## Elmo2 Engulfment and cell motility protein 2, Mus musculus [Q8BHL5]

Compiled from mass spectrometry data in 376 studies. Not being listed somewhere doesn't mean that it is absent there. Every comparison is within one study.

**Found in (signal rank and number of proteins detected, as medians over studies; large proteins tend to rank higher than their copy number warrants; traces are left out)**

hippocampal graft (Homo sapiens with Mus musculus) | rank 520 of 7600 (1 study)
hippocampal neurons | rank 840 of 8000 (1 study)
bone marrow inflammatory monocytes | rank 770 of 6700 (1 study)
kidney glomerulus | rank 950 of 8800 (1 study)
embryo head | rank 880 of 7400 (1 study)
γδT17 cells | rank 850 of 6100 (1 study)
natural killer cells | rank 830 of 4600 (2 studies, 660 to 1000)
glomeruli | rank 1300 of 9700 (1 study)
gonadal white adipocytes | rank 1300 of 7600 (1 study)
astrocytes | rank 1200 of 6800 (2 studies, 590 to 1800)
alveolar macrophages | rank 940 of 4000 (1 study)
bone marrow monocytes | rank 990 of 4100 (1 study)
liver sinusoidal endothelial cells | rank 1300 of 6500 (1 study)
cortical astrocytes | rank 1300 of 6500 (1 study)
bone marrow-derived dendritic cells (Mus musculus with Murine coronavirus) | rank 830 of 2600 (1 study)
cultured hippocampal neurons | rank 1100 of 4400 (1 study)
dentate gyrus | rank 1100 of 3800 (2 studies, 450 to 1700)
liver endothelial cells | rank 1100 of 4100 (1 study)
peritoneal macrophages | rank 1500 of 6800 (1 study)
B16-F10 cells | rank 1700 of 7400 (1 study)
lens fiber cells | rank 960 of 2400 (1 study)
midbrain | rank 1400 of 5100 (1 study)
podocytes | rank 1500 of 5500 (2 studies, 720 to 2300)
prefrontal cortex | rank 1500 of 5600 (4 studies, 1400 to 2100)
glomerulus | rank 1300 of 4200 (5 studies, 1100 to 2000)
hippocampus | rank 1400 of 4300 (38 studies, middle half 1200 to 1700)
bone marrow-derived dendritic cells | rank 1100 of 2900 (2 studies, 770 to 1500)
blood basophils | rank 1300 of 3700 (1 study)
dorsal root ganglion | rank 1900 of 7900 (3 studies, 1900 to 3200)
glomerular endothelial cells | rank 1400 of 4000 (1 study)
spinal cord macrophages | rank 2000 of 8400 (1 study)
thalamus | rank 2100 of 8800 (1 study)
lung fibroblasts | rank 1900 of 7100 (1 study)
calvarial osteoblasts | rank 1600 of 4800 (1 study)
peritoneal exudate cells | rank 1600 of 4700 (1 study)
fibroblasts | rank 1800 of 6400 (2 studies, 1600 to 2000)
bone marrow-derived macrophages | rank 1800 of 6100 (9 studies, middle half 1100 to 2200)
macrophages | rank 1700 of 5500 (2 studies, 710 to 2800)
bEnd.3 cells | rank 1700 of 5300 (2 studies, 1500 to 1900)
C2C12 cells | rank 2000 of 7200 (1 study)
cerebral cortex | rank 1900 of 6300 (11 studies, middle half 1400 to 2200)
Th2 cells | rank 2000 of 7200 (2 studies, 1500 to 2500)
Hoxb8-derived macrophages | rank 1700 of 5100 (2 studies, 1200 to 2300)
cerebellum | rank 1800 of 5500 (9 studies, middle half 1700 to 2200)
spinal cord neural stem cells | rank 1800 of 5400 (1 study)
brain | rank 1800 of 5100 (37 studies, middle half 1500 to 2200)
pericytes | rank 1800 of 5000 (1 study)
mesangial cells | rank 1500 of 3500 (1 study)
NIH-3T3 cells | rank 1900 of 5700 (5 studies, 1500 to 3500)
nucleus pulposus | rank 1700 of 4300 (1 study)
mast cells | rank 2100 of 6600 (1 study)
corpus callosum | rank 1900 of 5100 (2 studies, 1300 to 2400)
B16 cells | rank 2000 of 5600 (1 study)
hippocampal CA pyramidal cell layer | rank 1600 of 3800 (1 study)
mini-oocytes | rank 2100 of 6000 (1 study)
dentate gyrus granule cell layer | rank 1700 of 3700 (1 study)
N9 microglia | rank 2200 of 6300 (1 study)
nucleus accumbens | rank 2000 of 5400 (1 study)
embryonic fibroblasts | rank 2300 of 6400 (19 studies, middle half 1800 to 2400)
preosteoclasts | rank 2100 of 5600 (1 study)
liver-recruited macrophages | rank 1900 of 4600 (1 study)
naive CD4+ T cells | rank 1900 of 4200 (2 studies, 1600 to 2100)
B cells | rank 2400 of 6800 (2 studies, 1900 to 2800)
NSC-34 cells | rank 2300 of 6300 (1 study)
olfactory bulb | rank 1700 of 3600 (3 studies, 1500 to 2600)
bone marrow neutrophils | rank 1800 of 3700 (2 studies, 1600 to 2000)
cortical neurons | rank 2200 of 5500 (7 studies, 1700 to 3800)
frontal cortex | rank 2200 of 5400 (2 studies, 1700 to 2700)
neural stem cells | rank 2400 of 6500 (2 studies, 2100 to 2600)
GT1-7 cells | rank 1800 of 3700 (1 study)
lens | rank 1600 of 3100 (2 studies, 1500 to 1800)
T cells | rank 2500 of 6800 (2 studies, 990 to 3900)
somites | rank 2600 of 7500 (1 study)
anterior presomitic mesoderm | rank 2600 of 7500 (1 study)
BV-2 cells | rank 2400 of 6100 (4 studies, 1100 to 4200)
NCU10K cells | rank 1800 of 3600 (1 study)
striatum | rank 2300 of 5700 (7 studies, 1200 to 3400)
BMA3.1A7 cells | rank 2300 of 5500 (1 study)
LLC cells | rank 2300 of 5500 (1 study)
tenocytes | rank 2500 of 6200 (1 study)
cortico-hippocampal neurons | rank 2000 of 3800 (1 study)
forebrain | rank 2800 of 7600 (1 study)
hypothalamus | rank 2600 of 6700 (2 studies, 1600 to 3700)
cultured microglia | rank 2700 of 7000 (1 study)
peritoneal mast cells | rank 2200 of 4700 (1 study)
embryonic cerebral cortex | rank 2600 of 6200 (2 studies, 1800 to 3400)
lung | rank 2600 of 6300 (13 studies, middle half 2200 to 3500)
CD4+ T cells | rank 2800 of 7100 (5 studies, 1600 to 4600)
CD8+ T cells | rank 2800 of 6900 (6 studies, 1300 to 4700)
microglia | rank 2600 of 6300 (5 studies, 1100 to 4100)
neocortex | rank 2400 of 5100 (1 study)
Th17 cells | rank 2300 of 4600 (2 studies, 2100 to 2500)
posterior presomitic mesoderm | rank 2900 of 7400 (1 study)
cortical neurons (Mus musculus with West Nile virus) | rank 2400 of 4800 (1 study)
hematopoietic progenitor cells | rank 2800 of 6600 (1 study)
KPK cells | rank 2100 of 3700 (1 study)
lung tumor | rank 2600 of 5500 (1 study)
lymph node fibroblastic reticular cells | rank 1800 of 2800 (1 study)
J774A.1 cells | rank 2700 of 5900 (1 study)
sciatic nerve | rank 3000 of 6700 (4 studies, 1800 to 4100)
brain endothelial cells | rank 2500 of 4900 (4 studies, 1700 to 3700)
cardiac outflow tract | rank 2900 of 6200 (1 study)
visceral adipose tissue | rank 3400 of 8700 (1 study)
cancer-associated fibroblasts | rank 2700 of 5500 (1 study)
forebrain excitatory neurons | rank 2500 of 4700 (1 study)
oocytes | rank 2500 of 4700 (2 studies, 2200 to 2900)
thymus | rank 3300 of 7900 (2 studies, 1700 to 4900)
marginal zone B cells | rank 2600 of 4900 (1 study)
splenic marginal zone B cells | rank 2600 of 4900 (1 study)
spleen B cells | rank 2900 of 5900 (2 studies, 2700 to 3000)
spermatogonia | rank 2900 of 5900 (2 studies, 2500 to 3300)
ventral tegmental area | rank 2100 of 3200 (1 study)
cortical cultures | rank 2400 of 4200 (1 study)
neural retina | rank 3000 of 6200 (2 studies, 2800 to 3200)
lymph node T cells | rank 3200 of 7000 (1 study)
subcutaneous adipose tissue | rank 3600 of 8700 (1 study)
skin fibroblasts | rank 2900 of 5400 (1 study)
bone marrow | rank 3400 of 7600 (2 studies, 3200 to 3700)
spleen T cells | rank 2300 of 3300 (1 study)
ovary | rank 3400 of 6900 (2 studies, 3000 to 3700)
MutuDC cells | rank 3300 of 6400 (1 study)
cortex | rank 3000 of 5400 (2 studies, 2200 to 3800)
primary neurons | rank 3900 of 9200 (1 study)
activated B cells | rank 3600 of 7800 (2 studies, 3100 to 4200)
retina | rank 3200 of 6100 (5 studies, 2500 to 4100)
pancreatic epithelial cells | rank 3000 of 5400 (1 study)
Neuro-2a cells | rank 3500 of 7200 (2 studies, 2700 to 4400)
thoracic aorta | rank 3700 of 7900 (1 study)
circle of Willis | rank 2600 of 4000 (1 study)
embryonic stem cells | rank 3300 of 6100 (11 studies, middle half 3000 to 3700)
brown adipose tissue | rank 3400 of 6300 (2 studies, 2200 to 4500)
spleen | rank 3700 of 7500 (9 studies, middle half 2300 to 4200)
spinal cord stem cell cultures | rank 3000 of 4900 (1 study)
epididymal white adipose tissue | rank 3200 of 5500 (2 studies, 2900 to 3500)
blood myeloid cells | rank 3300 of 6000 (1 study)
Hepa 1-6 cells | rank 3400 of 6100 (2 studies, 2400 to 4400)
RAW264.7 cells | rank 3500 of 6200 (1 study)
cortical cultures (Mus musculus with Human alphaherpesvirus 1) | rank 2800 of 4100 (1 study)
cytotoxic T cells | rank 3600 of 6700 (4 studies, 2500 to 4100)
spermatocytes | rank 3700 of 7000 (1 study)
muscle stem cells | rank 3400 of 5900 (2 studies, 3200 to 3700)
MH22a cells | rank 3600 of 6300 (1 study)
MEF cells | rank 3300 of 5100 (1 study)
lung adenocarcinoma cells | rank 3400 of 5500 (1 study)
colon epithelial cells | rank 3200 of 4700 (1 study)
head | rank 3500 of 5800 (1 study)
kidney | rank 3800 of 6600 (10 studies, middle half 3300 to 4100)
splenic red pulp macrophages | rank 3800 of 6400 (1 study)
embryo | rank 3700 of 5700 (1 study)
colon | rank 4800 of 9400 (2 studies, 2700 to 6900)
heart | rank 3700 of 5700 (2 studies, 2600 to 4900)
mIMCD3 cells | rank 3700 of 5400 (1 study)
blood progenitor cells | rank 4600 of 8300 (1 study)
adipose tissue | rank 4100 of 6500 (1 study)
testis | rank 5100 of 9600 (2 studies, 4900 to 5200)
liver | rank 4000 of 6000 (13 studies, middle half 3100 to 4800)
paw skin | rank 4400 of 6900 (2 studies, 4200 to 4500)
hepatoma cells | rank 5200 of 8600 (1 study)
round spermatids | rank 4700 of 7000 (1 study)
pluripotent stem cells | rank 4800 of 7000 (1 study)
ML-1 cells | rank 4800 of 7000 (1 study)
pancreatic cancer cells | rank 4900 of 7100 (1 study)
MIN6 cells | rank 5400 of 8300 (1 study)

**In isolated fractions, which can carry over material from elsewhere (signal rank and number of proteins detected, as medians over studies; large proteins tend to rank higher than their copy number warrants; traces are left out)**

embryonic fibroblasts, chromatin gradient fraction 2 | rank 150 of 1900 (1 study)
cerebral cortex, synaptoneurosomes | rank 850 of 8600 (1 study)
brain, synaptic vesicles | rank 730 of 3100 (1 study)
hippocampus, cytosol | rank 1200 of 7800 (1 study)
dermal microvascular endothelial cells, extracellular vesicles | rank 770 of 3300 (1 study)
hippocampus, synaptosomes | rank 960 of 5000 (3 studies, 800 to 1300)
striatum, synaptosomes | rank 1300 of 7800 (1 study)
brain, membranes | rank 960 of 3900 (3 studies, 880 to 1000)
cerebral cortex, synaptosomes | rank 1500 of 8100 (1 study)
cerebral cortex, cytosol | rank 1700 of 8200 (1 study)
C2C12 cells, cytoplasm | rank 1800 of 6900 (1 study)
brain microvessels, microvascular fragments | rank 2200 of 9100 (1 study)
gonadal white adipocytes, culture medium | rank 1900 of 6900 (1 study)

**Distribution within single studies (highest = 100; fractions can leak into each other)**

podocytes 100, glomerular endothelial cells 35, mesangial cells 32
brain 100, kidney 36, liver 28
BV-2 cells 100, cultured microglia 98, microglia 14
brain 100, kidney 35, liver 28
hippocampus 100, cerebellum 74, olfactory bulb 67, septum 66, down to striatum 39

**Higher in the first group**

FOXK1 overexpression vs empty vector, non-stimulated [primary CD4+ T cells from mice transduced with a Foxk1 vector vs primary CD4+ T cells from mice transduced with an empty vector]: 1.7× (n=4)
FOXK1 overexpression vs empty vector, both activated with CD3/CD28 for 24 h [primary CD4+ T cells from mice transduced with a Foxk1 vector vs primary CD4+ T cells from mice transduced with an empty vector]: 1.7× (n=4)
FOXK1 overexpression vs empty vector, both activated with CD3/CD28 for 48 h [primary CD4+ T cells from mice transduced with a Foxk1 vector vs primary CD4+ T cells from mice transduced with an empty vector]: 1.8× (n=4)
CD3/CD28 activation for 48 h vs non-stimulated, empty vector [primary CD4+ T cells from mice transduced with an empty vector]: 1.5× (n=4)
8 weeks high-fat diet vs 8 weeks regular chow [epididymal visceral white adipose tissue of mice]: 5.7× (n=5)
4 weeks high-fat diet then 4 weeks chow vs 8 weeks regular chow [epididymal visceral white adipose tissue of mice]: 7.5× (n=5)
day 4 neutrophils vs day 0 progenitors, control cells [neutrophils differentiated from mouse Hoxb8 cells for 4 days vs mouse Hoxb8 cell-derived progenitors, before differentiation]: 2× (n=3)
Foxn1 overexpression vs GFP control, both in hypoxia [cultured mouse keratinocytes co-cultured with dermal fibroblasts]: 1.9×
ethanol vs untreated, in Bbs4 knockout cells [mouse kidney medullary (KM) cells]: 2.3× (n=3)
advanced NASH (fibrotic) vs normal [liver of mice]: 2.9× (n=8)
32 °C vs 37 °C, both in 350 mOsm/l medium [quiescent primary lung fibroblasts from mice, grown to confluence in culture]: 1.4× (n=2)
APP NL-G-F knock-in vs wild type, 12 months old [CD11b-positive microglia isolated from cerebrum of mice]: 2.5× (n=3)
Cln3Δex7/8 homozygous vs control, at 12 months of age [acutely isolated (CD11b MACS) microglia from mice]: 1.6× (n=4)
postnatal day 5 vs day 2 [oocytes isolated from mouse ovaries]: 2.6× (n=6)
smooth muscle-specific LRP1 knockout vs wild type [superior mesenteric artery of 14-week-old mice]: quantified only in LRP1 knockout (n=4)
HDAC1 knockout vs wild type, under classical Th2 polarisation [in vitro polarised CD4+ T cells from spleen and lymph nodes of mice]: 1.4× (n=4)
high-fat diet vs control diet [visceral white adipose tissue of adult male C57BL/6 mice]: 2.1× (n=6)

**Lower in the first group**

LPS + IL-4 stimulation vs naive [primary B cells from mouse lymph nodes, activated in culture]: 3.4× (n=3)
activated vs naive [primary B cells from mouse lymph nodes]: 3× (n=3)
LPS and IL-4 (24 h) vs naive [CD19+ B cells sorted from lymph nodes of adult C57BL/6 mice]: 3.9× (n=3)
TLR9 ligand added vs none, in wild-type B cells stimulated with anti-IgM and anti-CD40 [splenic CD23+ B cells from mice, purified and stimulated in vitro]: 2.2× (n=4)
TLR9 ligand added vs none, in Rock1 knockout B cells stimulated with anti-IgM and anti-CD40 [splenic CD23+ B cells from mice, purified and stimulated in vitro]: 2.1× (n=4)
anti-IgM + anti-CD40 (40 h) vs naive [B cells purified from lymph nodes of adult C57BL/6 mice]: 1.9× (n=3)
anti-IgM + anti-CD40 + IL-4 (40 h) vs naive [B cells purified from lymph nodes of adult C57BL/6 mice]: 2× (n=3)
anti-IgM + IL-4 (40 h) vs naive [B cells purified from lymph nodes of adult C57BL/6 mice]: 1.7× (n=3)
mTOR inhibitor (5 days) vs normal E4.5 [single pre-implantation mouse embryos]: quantified only in E4.5 normal (n=4)
chronic inflammation vs control, in CD11b-low precursors [Ly6C-high CD11b-low monocytes (homeostatic osteoclast precursors) sorted from bone marrow of mice]: 1.6× (n=4)
CD3/CD28 stimulation for 48 h vs not stimulated, Foxk1 knockout [CD8+ T cells from wild-type mice]: 2.7× (n=4)
cycloheximide vs none, during 4.5 h anti-CD3 restimulation, Usp30 knockout [in vitro activated cytotoxic T lymphocytes from mouse, maintained in IL-2]: 1.6× (n=4)
Lonp1 siRNA knockdown vs non-targeting siRNA, both in Clpp knockout cells [immortalized mouse embryonic fibroblasts]: quantified only in CLPP KO (n=3)
24 h of epiblast-like cell induction vs untreated [mouse embryonic stem cells (E14TG2a) differentiated towards epiblast-like cells]: 1.9× (n=4)
48 h of epiblast-like cell induction vs untreated [mouse embryonic stem cells (E14TG2a) differentiated towards epiblast-like cells]: 9.6× (n=4)
72 h of epiblast-like cell induction vs untreated [mouse embryonic stem cells (E14TG2a) differentiated towards epiblast-like cells]: 7.9× (n=4)
serum/LIF steady state vs 2iL ground state [mouse E14Tg2a embryonic stem cells]: quantified only in 2iL ground state (n=3)
epiblast-like stem cells (72 h) vs 2iL ground state [mouse E14Tg2a embryonic stem cells]: quantified only in 2iL ground state (n=3)
2iL to serum/LIF for 1 day vs 2iL [mouse E14Tg2a embryonic stem cells]: quantified only in 2iL ground state (n=3)
2iL to serum/LIF for 3 days vs 2iL [mouse E14Tg2a embryonic stem cells]: quantified only in 2iL ground state (n=3)
CHIR99021 only (PD0325901 withdrawn) for 1 day vs 2iL [mouse E14Tg2a embryonic stem cells]: 1.6× (n=3)
Lsd1 knockout vs wild type [mouse CCE embryonic stem cells]: 1.3× (n=4)
72 h vs 0 h [mouse embryonic stem cell-derived gastruloids]: 3× (n=3)
96 h vs 0 h [mouse embryonic stem cell-derived gastruloids]: 1.9× (n=3)
LPS (6 h) vs untreated [immortalized mouse macrophages (wild type)]: 4.7× (n=3)
LPS (24 h) vs untreated [immortalized mouse macrophages (wild type)]: 7.9× (n=3)
4 weeks vs 1 week of age [kidney of C57BL/6J mice]: 2× (n=10)
C26 tumour-bearing cachexia vs PBS control, both vehicle-treated [liver of adult male CD2F1 mice]: 3.2× (n=4)
osmotic stress (sucrose 450 mosm/L, 24 h) vs control medium, both mock transfected [mouse embryonic fibroblast (MEF) cells]: 1.6× (n=5)
osmotic stress (sucrose 450 mosm/L, 24 h) vs control medium, both Bpgm knockdown [mouse embryonic fibroblast (MEF) cells]: 1.5× (n=5)
CpG vs mock [MutuDC dendritic cell line from mouse]: 1.7× (n=3)
postnatal day 15 vs day 10 [oocytes isolated from mouse ovaries]: 1.9× (n=6)
IFN-γ and LPS (24 h) vs untreated [mouse RAW264.7 macrophage cell line]: 5.6× (n=3, technical repeats)
fluvastatin pre-treatment vs none, both LPS + IL-4 in cholesterol-free medium [splenic B cells from adult C57BL/6J mice]: 1.8× (n=4)
IRE1 knockout vs wild type [murine T cells]: 1.6× (n=3)

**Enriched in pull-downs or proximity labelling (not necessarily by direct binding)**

astrocyte TurboID pull-down vs tdTomato control pull-down, both PBS-injected [streptavidin pull-downs of biotinylated proteins from cortex of adult mice with astrocyte-specific AAV expression]: 2.4× (n=3)
Homer1 intrabody-TurboID vs control TurboID [biotinylated proteins captured from hippocampal CA1 pyramidal neurons of mice]: 4.3× (n=4)
PSD-targeted TurboID vs no TurboID [streptavidin pull-downs from somatosensory cortex of Tlx3-Cre mice (layer 5 IT neurons)]: 4.8× (n=2)

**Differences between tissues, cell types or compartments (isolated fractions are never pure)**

MoVes vs small EVs [extracellular vesicles from mouse 4T1 breast cancer cells]: 1.8× lower (n=3)
cerebellum vs hippocampus, males [Mus musculus synaptic membranes]: 2× lower (n=4)
hippocampus vs cerebral cortex [Mus musculus]: 1.7× higher (n=16)
kidney vs brain [Mus musculus]: 2.8× lower (n=2)
kidney vs brain [Mus musculus]: 2.9× lower (n=2)
liver vs brain [Mus musculus]: 3.6× lower (n=2)
sorted mast cells vs total peritoneal exudate cells [Mus musculus]: 2.1× lower (n=6)
pDC vs cDC2 [Mus musculus]: 1.9× higher (n=4)
podocytes vs endothelial cells [Mus musculus]: 2.7× higher (n=5)

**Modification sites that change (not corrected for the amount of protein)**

S529 phosphorylation (Q8BHL5): pilocarpine-induced status epilepticus vs mock treatment, both 4 h after, diazepam given to both [hippocampus of adult male C57BL/6N mice]: 1.4× higher (n=4)
S529 phosphorylation (Q8BHL5): pilocarpine-induced status epilepticus vs mock treatment, both 24 h after, diazepam given to both [hippocampus of adult male C57BL/6N mice]: 1.4× higher (n=4)
S535 phosphorylation (Q8BHL5): dexamethasone vs untreated, both insulin-stimulated [mouse 3T3-L1 adipocytes differentiated in culture]: 2.3× lower (n=4)
S535 phosphorylation (Q8BHL5): dexamethasone vs untreated, both unstimulated [mouse 3T3-L1 adipocytes differentiated in culture]: 2.1× lower (n=4)
S94 phosphorylation (Q8BHL5): pilocarpine-induced status epilepticus vs mock treatment, both 24 h after, diazepam given to both [hippocampus of adult male C57BL/6N mice]: 4.1× higher (n=4)
S96 phosphorylation (Q8BHL5): pilocarpine-induced status epilepticus vs mock treatment, both 4 h after, diazepam given to both [hippocampus of adult male C57BL/6N mice]: 4.1× higher (n=4)
S96 phosphorylation (Q8BHL5): pilocarpine-induced status epilepticus vs mock treatment, both 24 h after, diazepam given to both [hippocampus of adult male C57BL/6N mice]: 3× higher (n=4)
Y361 phosphotyrosine (Q8BHL5): Fgfr2 lacking exon 18 vs full-length Fgfr2 [mouse NMuMG mammary epithelial cells stably expressing the indicated construct]: 2.8× higher (n=3)
Y48 phosphorylation (Q8BHL5): Fgfr2 lacking exon 18 overexpression vs GFP [mouse NMuMG mammary epithelial cells stably expressing the indicated construct]: quantified only in Fgfr2-dE18 (n=4)
Y48 phosphorylation (Q8BHL5): Fgfr2 lacking exon 18 vs full-length Fgfr2 [mouse NMuMG mammary epithelial cells stably expressing the indicated construct]: quantified only in Fgfr2-dE18 (n=4)